**A-kinase anchoring protein 1 (AKAP1), Bos taurus**

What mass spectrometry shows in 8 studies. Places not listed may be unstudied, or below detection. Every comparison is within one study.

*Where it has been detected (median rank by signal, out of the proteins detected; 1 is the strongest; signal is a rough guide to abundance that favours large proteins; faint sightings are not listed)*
  4-6 cell embryo; #350 of 1600 (1 study)
  8-12 cell embryo; #390 of 1600 (1 study)
  embryo; #540 of 1700 (1 study)
  rumen epithelium; #870 of 3000 (1 study)
  testis; #1600 of 4400 (1 study)
  MDBK cells (Bos taurus with Caprine alphaherpesvirus 1); #2000 of 3100 (1 study)
  MDBK cells; #2100 of 3100 (1 study)
  kidney; #2800 of 5200 (1 study)
  myoblasts; #3200 of 4800 (1 study)

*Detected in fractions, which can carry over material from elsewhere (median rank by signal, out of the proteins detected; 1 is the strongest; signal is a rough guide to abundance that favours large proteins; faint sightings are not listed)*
  heart, mitochondria; #930 of 3500 (1 study)

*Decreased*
  blastocyst vs 8-12 cell stage [pools of 4 in vivo-developed embryos from Holstein donor cows]: quantified only in 8-12 cell (n=4)